Title: Nucleoprotein (NP), Influenza A virus [P03466]

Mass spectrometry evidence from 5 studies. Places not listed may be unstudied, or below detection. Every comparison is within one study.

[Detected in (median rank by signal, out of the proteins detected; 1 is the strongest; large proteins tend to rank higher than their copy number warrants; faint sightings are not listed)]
- A549 cells (Homo sapiens with Influenza A virus) — no. 6 of 6800 (2 studies, 1 to 12)
- iPSC-derived neurons (Homo sapiens with Influenza A virus) — no. 11 of 8200 (1 study)

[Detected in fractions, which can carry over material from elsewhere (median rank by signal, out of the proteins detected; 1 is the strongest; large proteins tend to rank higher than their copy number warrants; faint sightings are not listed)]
- A549 cells, cytosol (Homo sapiens with Influenza A virus) — no. 31 of 240 (1 study)

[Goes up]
- PR8 wild-type influenza A virus infection vs mock [human A549 cells]: 960-fold (n=6)
- PR8 virus with NS1 F103/M106 infection vs mock [human A549 cells]: 1000-fold (n=6)
- NS1 G184R vs NS1 G184 virus (S103/I106 background) [human A549 cells]: 1.5-fold (n=6)
- NS1 G184R vs NS1 G184 virus (F103/M106 background) [human A549 cells]: 1.5-fold (n=6)
- influenza A virus infection (18 h) vs mock [human A549 cells]: 14-fold (n=3)
- influenza A/X-31 infection vs mock [cytosolic fraction of human A549 cells]: 2.7-fold (n=3)
- H1N1 (MOI 0.1, 48 h) vs mock infection [human iPSC-derived (KOLF2.1J) neurons differentiated for 21 days]: 340-fold (n=3)
- H1N1 (MOI 5, 48 h) vs mock infection [human iPSC-derived (KOLF2.1J) neurons differentiated for 21 days]: 1400-fold (n=3)
- H1N1 (MOI 0.1, 5 days) vs mock infection [human iPSC-derived (KOLF2.1J) neurons differentiated for 21 days]: 290-fold (n=3)
- H1N1 (MOI 5, 5 days) vs mock infection [human iPSC-derived (KOLF2.1J) neurons differentiated for 21 days]: 1300-fold (n=3)

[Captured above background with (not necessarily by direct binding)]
- PB2-FLAG virus pull-down vs untagged virus pull-down, in wild-type cells [anti-FLAG pull-downs from human haploid cells infected with influenza A/PR8 virus]: 14-fold (n=9)
- PB2-FLAG virus pull-down vs untagged virus pull-down, in ANP32 knockout cells [anti-FLAG pull-downs from human haploid cells infected with influenza A/PR8 virus]: 2.9-fold (n=9)